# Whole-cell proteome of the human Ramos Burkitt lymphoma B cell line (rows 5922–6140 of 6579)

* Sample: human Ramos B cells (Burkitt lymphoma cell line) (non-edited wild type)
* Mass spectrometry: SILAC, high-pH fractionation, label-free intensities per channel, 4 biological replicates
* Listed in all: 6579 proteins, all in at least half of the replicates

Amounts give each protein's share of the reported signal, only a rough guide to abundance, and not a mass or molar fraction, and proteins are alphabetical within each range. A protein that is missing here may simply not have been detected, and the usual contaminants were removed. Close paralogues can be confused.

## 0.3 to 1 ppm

| Gene name | Accession | Name |
| --- | --- | --- |
| ACD | Q96AP0 | Adrenocortical dysplasia protein homolog |
| ACTMAP | Q5BKX5 | Actin maturation protease |
| ACY1 | Q03154 | Aminoacylase-1 |
| AFF1 | P51825 | AF4/FMR2 family member 1 |
| AFF3 | P51826 | AF4/FMR2 family member 3 |
| AGPAT1 | Q99943 | 1-acyl-sn-glycerol-3-phosphate acyltransferase alpha |
| AIFM2 | Q9BRQ8 | Ferroptosis suppressor protein 1 |
| AKR1D1 | P51857 | Aldo-keto reductase family 1 member D1 |
| ALG6 | Q9Y672 | Dolichyl pyrophosphate Man9GlcNAc2 alpha-1,3-glucosyltransferase |
| AMBRA1 | Q9C0C7 | Activating molecule in BECN1-regulated autophagy protein 1 |
| ANKRD40 | Q6AI12 | Ankyrin repeat domain-containing protein 40 |
| APEX2 | Q9UBZ4 | DNA-(apurinic or apyrimidinic site) endonuclease 2 |
| B4GAT1 | O43505 | Beta-1,4-glucuronyltransferase 1 |
| BAIAP2L1 | Q9UHR4 | BAR/IMD domain-containing adapter protein 2-like 1 |
| BCL11A | Q9H165 | BCL11 transcription factor A |
| BDKRB2 | P30411 | B2 bradykinin receptor |
| BICD1 | Q96G01 | Protein bicaudal D homolog 1 |
| BICRA | Q9NZM4 | BRD4-interacting chromatin-remodeling complex-associated protein |
| BIK | Q13323 | Bcl-2-interacting killer |
| BLOC1S4 | Q9NUP1 | Biogenesis of lysosome-related organelles complex 1 subunit 4 |
| BNIP2 | Q12982 | BCL2/adenovirus E1B 19 kDa protein-interacting protein 2 |
| C15orf39 | Q6ZRI6 | Uncharacterized protein C15orf39 |
| C1orf122 | Q6ZSJ8 | Uncharacterized protein C1orf122 |
| CCDC126 | Q96EE4 | Coiled-coil domain-containing protein 126 |
| CCDC144CP/CCDC144A | Q8IYA2 | Putative coiled-coil domain-containing protein 144C |
| CCDC18 | Q5T9S5 | Coiled-coil domain-containing protein 18 |
| CCND3 | P30281 | G1/S-specific cyclin-D3 |
| CDC25C | P30307 | M-phase inducer phosphatase 3 |
| CDK19 | Q9BWU1 | Cyclin-dependent kinase 19 |
| CEBPZOS | A8MTT3 | Protein CEBPZOS |
| CEP350 | Q5VT06 | Centrosome-associated protein 350 |
| CEP63 | Q96MT8 | Centrosomal protein of 63 kDa |
| CFAP97 | Q9P2B7 | Cilia- and flagella-associated protein 97 |
| CIR1 | Q86X95 | Corepressor interacting with RBPJ 1 |
| CLCC1 | Q96S66 | Chloride channel CLIC-like protein 1 |
| COL9A2 | Q14055 | Collagen alpha-2(IX) chain |
| COPZ2 | Q9P299 | Coatomer subunit zeta-2 |
| COX18 | Q8N8Q8 | Cytochrome c oxidase assembly protein COX18, mitochondrial |
| CRBN | Q96SW2 | Protein cereblon |
| CROT | Q9UKG9 | Peroxisomal carnitine O-octanoyltransferase |
| CSNK1G1 | Q9HCP0 | Casein kinase I isoform gamma-1 |
| DGKQ | P52824 | Diacylglycerol kinase theta |
| DIPK1A | Q5T7M9 | Divergent protein kinase domain 1A |
| DNAJB4 | Q9UDY4 | DnaJ homolog subfamily B member 4 |
| DNAJC12 | Q9UKB3 | DnaJ homolog subfamily C member 12 |
| DOCK6 | Q96HP0 | Dedicator of cytokinesis protein 6 |
| DOLPP1 | Q86YN1 | Dolichyldiphosphatase 1 |
| DOP1B | Q9Y3R5 | Protein DOP1B |
| DPAGT1 | Q9H3H5 | UDP-N-acetylglucosamine--dolichyl-phosphate N-acetylglucosaminephosphotransferase |
| DPCD | Q9BVM2 | Protein DPCD |
| DTD2 | Q96FN9 | D-aminoacyl-tRNA deacylase 2 |
| E2F2 | Q14209 | Transcription factor E2F2 |
| EAF2 | Q96CJ1 | ELL-associated factor 2 |
| EI24 | O14681 | Etoposide-induced protein 2.4 homolog |
| ELAC1 | Q9H777 | Zinc phosphodiesterase ELAC protein 1 |
| ELMO2 | Q96JJ3 | Engulfment and cell motility protein 2 |
| ESRRA | P11474 | Steroid hormone receptor ERR1 |
| ETHE1 | O95571 | Persulfide dioxygenase ETHE1, mitochondrial |
| EVI2A | P22794 | Protein EVI2A |
| FAM177A1 | Q8N128 | Protein FAM177A1 |
| FBXO28 | Q9NVF7 | F-box only protein 28 |
| FBXW9 | Q5XUX1 | F-box/WD repeat-containing protein 9 |
| FGD6 | Q6ZV73 | FYVE, RhoGEF and PH domain-containing protein 6 |
| FIG4 | Q92562 | Polyphosphoinositide phosphatase |
| FIRRM | Q9NSG2 | FIGNL1-interacting regulator of recombination and mitosis |
| FIZ1 | Q96SL8 | Flt3-interacting zinc finger protein 1 |
| FOXN2/FOXN3 | P32314 | Forkhead box protein N2 |
| FPGT/TNNI3K | O14772 | Fucose-1-phosphate guanylyltransferase |
| FRRS1 | Q6ZNA5 | Ferric-chelate reductase 1 |
| GALNT6 | Q8NCL4 | Polypeptide N-acetylgalactosaminyltransferase 6 |
| GEN1 | Q17RS7 | Flap endonuclease GEN homolog 1 |
| GIGYF1 | O75420 | GRB10-interacting GYF protein 1 |
| GNPTAB | Q3T906 | N-acetylglucosamine-1-phosphotransferase subunits alpha/beta |
| GPANK1 | O95872 | G patch domain and ankyrin repeat-containing protein 1 |
| GPR107 | Q5VW38 | Protein GPR107 |
| GPRIN3 | Q6ZVF9 | G protein-regulated inducer of neurite outgrowth 3 |
| GTPBP8 | Q8N3Z3 | GTP-binding protein 8 |
| HEXIM2 | Q96MH2 | Protein HEXIM2 |
| HPCAL1/HPCA | P37235 | Hippocalcin-like protein 1 |
| HRAS | P01112 | GTPase HRas |
| ICE2 | Q659A1 | Little elongation complex subunit 2 |
| IFIT5 | Q13325 | Interferon-induced protein with tetratricopeptide repeats 5 |
| IFRD2 | Q12894 | Interferon-related developmental regulator 2 |
| INF2 | Q27J81 | Inverted formin-2 |
| ITFG1 | Q8TB96 | T-cell immunomodulatory protein |
| ITGB3BP | Q13352 | Centromere protein R |
| KALRN | O60229 | Kalirin |
| KATNAL1 | Q9BW62 | Katanin p60 ATPase-containing subunit A-like 1 |
| KBTBD2 | Q8IY47 | Kelch repeat and BTB domain-containing protein 2 |
| KCTD10 | Q9H3F6 | BTB/POZ domain-containing adapter for CUL3-mediated RhoA degradation protein 3 |
| KIF20A | O95235 | Kinesin-like protein KIF20A |
| KLHL11 | Q9NVR0 | Kelch-like protein 11 |
| LARP1B | Q659C4 | La-related protein 1B |
| LGALSL | Q3ZCW2 | Galectin-related protein |
| LILRB1 | A8MVE2 | Leukocyte immunoglobulin-like receptor subfamily B member 1 |
| LRIG1 | Q96JA1 | Leucine-rich repeats and immunoglobulin-like domains protein 1 |
| LRP8 | Q14114 | Low-density lipoprotein receptor-related protein 8 |
| LRRC25 | Q8N386 | Leucine-rich repeat-containing protein 25 |
| LRRC28 | Q86X40 | Leucine-rich repeat-containing protein 28 |
| LRRC41 | Q15345 | Leucine-rich repeat-containing protein 41 |
| LSM11 | P83369 | U7 snRNA-associated Sm-like protein LSm11 |
| LY9 | Q9HBG7 | T-lymphocyte surface antigen Ly-9 |
| MAP2K5 | Q13163 | Dual specificity mitogen-activated protein kinase kinase 5 |
| MAPK12 | P53778 | Mitogen-activated protein kinase 12 |
| MCL1 | Q07820 | Induced myeloid leukemia cell differentiation protein Mcl-1 |
| MED31 | Q9Y3C7 | Mediator of RNA polymerase II transcription subunit 31 |
| MFSD6 | Q6ZSS7 | Major facilitator superfamily domain-containing protein 6 |
| Mgu | P10746 | Uroporphyrinogen-III synthase |
| MINDY1/MINDY2 | Q8N5J2 | Ubiquitin carboxyl-terminal hydrolase MINDY-1 |
| MKNK1 | Q9BUB5 | MAP kinase-interacting serine/threonine-protein kinase 1 |
| MKRN1 | Q9UHC7 | E3 ubiquitin-protein ligase makorin-1 |
| MTMR3 | Q13615 | Phosphatidylinositol-3,5-bisphosphate 3-phosphatase MTMR3 |
| MTRES1 | Q9P0P8 | Mitochondrial transcription rescue factor 1 |
| NAT9 | Q9BTE0 | Alpha/beta-tubulin-N-acetyltransferase 9 |
| NCOA2 | Q15596 | Nuclear receptor coactivator 2 |
| NEIL1 | Q96FI4 | Endonuclease 8-like 1 |
| NEK1 | Q96PY6 | Serine/threonine-protein kinase Nek1 |
| NF2 | P35240 | Merlin |
| NFKBIA | P25963 | NF-kappa-B inhibitor alpha |
| NFX1 | Q12986 | Transcriptional repressor NF-X1 |
| NME3 | Q13232 | Nucleoside diphosphate kinase 3 |
| OPA3 | Q9H6K4 | Optic atrophy 3 protein |
| OSTM1 | Q86WC4 | Osteopetrosis-associated transmembrane protein 1 |
| OXLD1 | Q5BKU9 | Oxidoreductase-like domain-containing protein 1 |
| P2RY8 | Q86VZ1 | S-geranylgeranyl-glutathione receptor P2RY8 |
| PAAT | Q9H8K7 | ATPase PAAT |
| PANK3 | Q9H999 | Pantothenate kinase 3 |
| PARP16 | Q8N5Y8 | Protein mono-ADP-ribosyltransferase PARP16 |
| PCGF1 | Q9BSM1 | Polycomb group RING finger protein 1 |
| PFKFB4 | Q16877 | 6-phosphofructo-2-kinase/fructose-2,6-bisphosphatase 4 |
| PHC1 | P78364 | Polyhomeotic-like protein 1 |
| PIGN | O95427 | GPI ethanolamine phosphate transferase 1 |
| PIM2 | Q9P1W9 | Serine/threonine-protein kinase pim-2 |
| PLXNC1 | O60486 | Plexin-C1 |
| POLR1H | Q9P1U0 | DNA-directed RNA polymerase I subunit RPA12 |
| POTEI/POTEJ | P0CG38 | POTE ankyrin domain family member I |
| PPP1R11 | O60927 | E3 ubiquitin-protein ligase PPP1R11 |
| PPP1R13L | Q8WUF5 | RelA-associated inhibitor |
| PPP1R16B | Q96T49 | Protein phosphatase 1 regulatory inhibitor subunit 16B |
| PPP1R35 | Q8TAP8 | Protein phosphatase 1 regulatory subunit 35 |
| PRKAR1B | P31321 | cAMP-dependent protein kinase type I-beta regulatory subunit |
| PSEN1 | P49768 | Presenilin-1 |
| PTPN18 | Q99952 | Tyrosine-protein phosphatase non-receptor type 18 |
| PUS3 | Q9BZE2 | tRNA pseudouridine(38/39) synthase |
| PYHIN1 | Q6K0P9 | Pyrin and HIN domain-containing protein 1 |
| R3HCC1 | Q9Y3T6 | R3H and coiled-coil domain-containing protein 1 |
| RAB12 | Q6IQ22 | Ras-related protein Rab-12 |
| RABL2B/RABL2A | Q9UNT1 | Rab-like protein 2B |
| RAPH1 | Q70E73 | Ras-associated and pleckstrin homology domains-containing protein 1 |
| RASGRP2 | Q7LDG7 | RAS guanyl-releasing protein 2 |
| RBM23 | Q86U06 | Probable RNA-binding protein 23 |
| RECQL4 | O94761 | ATP-dependent DNA helicase Q4 |
| RWDD2B | P57060 | RWD domain-containing protein 2B |
| SAP30L | Q9HAJ7 | Histone deacetylase complex subunit SAP30L |
| SCRN3 | Q0VDG4 | Secernin-3 |
| SENP5 | Q96HI0 | Sentrin-specific protease 5 |
| SEPTIN8 | Q92599 | Septin-8 |
| SETDB2 | Q96T68 | Histone-lysine N-methyltransferase SETDB2 |
| SIK2 | Q9H0K1 | Serine/threonine-protein kinase SIK2 |
| SINHCAF | Q9NP50 | SIN3-HDAC complex-associated factor |
| SKP2 | Q13309 | S-phase kinase-associated protein 2 |
| SLC25A36/SLC25A33 | Q96CQ1 | Solute carrier family 25 member 36 |
| SLC35B3 | Q9H1N7 | Adenosine 3'-phospho 5'-phosphosulfate transporter 2 |
| SLC36A4 | Q6YBV0 | Neutral amino acid uniporter 4 |
| SLC39A10 | Q9ULF5 | Zinc transporter ZIP10 |
| SLC9A7 | Q96T83 | Sodium/hydrogen exchanger 7 |
| SMG6 | Q86US8 | Telomerase-binding protein EST1A |
| SMIM13 | P0DJ93 | Small integral membrane protein 13 |
| SNRNP48 | Q6IEG0 | U11/U12 small nuclear ribonucleoprotein 48 kDa protein |
| SNX22 | Q96L94 | Sorting nexin-22 |
| SP2 | Q02086 | Transcription factor Sp2 |
| SP4 | Q02446 | Transcription factor Sp4 |
| SREK1IP1 | Q8N9Q2 | Protein SREK1IP1 |
| STARD4 | Q96DR4 | StAR-related lipid transfer protein 4 |
| STIL | Q15468 | SCL-interrupting locus protein |
| STK25 | O00506 | Serine/threonine-protein kinase 25 |
| STN1 | Q9H668 | CST complex subunit STN1 |
| SUV39H2 | Q9H5I1 | Histone-lysine N-methyltransferase SUV39H2 |
| SYCE1 | Q8N0S2 | Synaptonemal complex central element protein 1 |
| TADA2B | Q86TJ2 | Transcriptional adapter 2-beta |
| TAF13 | Q15543 | Transcription initiation factor TFIID subunit 13 |
| TAF9B | Q9HBM6 | Transcription initiation factor TFIID subunit 9B |
| TAFAZZIN | Q16635 | Tafazzin |
| TATDN2 | Q93075 | 3'-5' RNA nuclease TATDN2 |
| TBC1D17 | Q9HA65 | TBC1 domain family member 17 |
| TBC1D7 | Q9P0N9 | TBC1 domain family member 7 |
| TEX2 | Q8IWB9 | Testis-expressed protein 2 |
| TGOLN2 | O43493 | Trans-Golgi network integral membrane protein 2 |
| THEM4 | Q5T1C6 | Acyl-coenzyme A thioesterase THEM4 |
| TICAM1 | Q8IUC6 | TIR domain-containing adapter molecule 1 |
| TLE5 | Q08117 | TLE family member 5 |
| TNFAIP3 | P21580 | Tumor necrosis factor alpha-induced protein 3 |
| TRERF1 | Q96PN7 | Transcriptional-regulating factor 1 |
| TRIM11 | Q96F44 | E3 ubiquitin-protein ligase TRIM11 |
| TSR3 | Q9UJK0 | 18S rRNA aminocarboxypropyltransferase |
| TXLNB | Q8N3L3 | Beta-taxilin |
| UBN1 | Q9NPG3 | Ubinuclein-1 |
| UBOX5 | O94941 | RING finger protein 37 |
| UBR3 | Q6ZT12 | E3 ubiquitin-protein ligase UBR3 |
| UNC93B1 | Q9H1C4 | Protein unc-93 homolog B1 |
| UPF3A | Q9H1J1 | Regulator of nonsense transcripts 3A |
| USP25 | Q9UHP3 | Ubiquitin carboxyl-terminal hydrolase 25 |
| USP32 | Q8NFA0 | Ubiquitin carboxyl-terminal hydrolase 32 |
| USP6NL | Q92738 | USP6 N-terminal-like protein |
| VPS37C | A5D8V6 | Vacuolar protein sorting-associated protein 37C |
| WDR53 | Q7Z5U6 | WD repeat-containing protein 53 |
| WRAP73 | Q9P2S5 | WD repeat-containing protein WRAP73 |
| WWOX | Q9NZC7 | WW domain-containing oxidoreductase |
| XRCC3 | O43542 | DNA repair protein XRCC3 |
| YDJC | A8MPS7 | Carbohydrate deacetylase |
| ZBTB2 | Q8N680 | Zinc finger and BTB domain-containing protein 2 |
| ZBTB40 | Q9NUA8 | Zinc finger and BTB domain-containing protein 40 |
| ZCCHC7 | Q8N3Z6 | Zinc finger CCHC domain-containing protein 7 |
| ZCCHC9 | Q8N567 | Zinc finger CCHC domain-containing protein 9 |
| ZNF267 | Q14586 | Zinc finger protein 267 |
| ZNF431/ZNF92/ZNF714 | Q8TF32 | Zinc finger protein 431 |
| ZNF532 | Q9HCE3 | Zinc finger protein 532 |
| ZNRF2 | Q8NHG8 | E3 ubiquitin-protein ligase ZNRF2 |
| ZZZ3 | Q8IYH5 | ZZ-type zinc finger-containing protein 3 |